Title: Small molecules identified in human A549 lung cancer cell lysates

A549 is a human lung adenocarcinoma cell line. Cultures were treated for 48 hours with either the solvent DMSO or DRB18, an experimental compound that blocks glucose transporter proteins and so limits the cells' glucose uptake. Lysates from both conditions are considered together here, and metabolites were identified by matching fragment spectra from reversed-phase LC-MS/MS to reference libraries.

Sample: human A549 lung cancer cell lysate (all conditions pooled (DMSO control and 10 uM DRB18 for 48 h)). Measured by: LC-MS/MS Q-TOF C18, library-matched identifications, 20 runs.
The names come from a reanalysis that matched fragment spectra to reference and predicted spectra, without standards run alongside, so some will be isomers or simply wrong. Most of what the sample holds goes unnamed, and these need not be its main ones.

Name	Runs identified in
Ergothioneine	20/20
Methionine	19/20
S-Adenosylhomocysteine	19/20
Tryptophan	18/20
gamma-Glutamylglutamic acid	17/20
Uric acid	17/20
Arginine	16/20
Spermidine	14/20
Glu-Tyr	13/20
Phosphocholine	10/20
Cysteinylglycine	9/20
gamma-Glutamylmethionine	8/20
N-Acetylmethionine	5/20
CAR 2:0	4/20
Glycerophosphocholine	4/20
Kynurenine	4/20
Proline	4/20
Cytosine	3/20
Glutamic acid	3/20

Several identifications belong to sulfur amino acid and glutathione metabolism: methionine, S-adenosylhomocysteine, N-acetylmethionine, cysteinylglycine and gamma-glutamyl dipeptides such as gamma-glutamylglutamic acid and gamma-glutamylmethionine. Ergothioneine is a dietary antioxidant that human cells cannot make; in culture it most likely came from the serum and was taken up by the cells. Choline-pathway compounds such as phosphocholine and glycerophosphocholine also appear, together with the polyamine spermidine.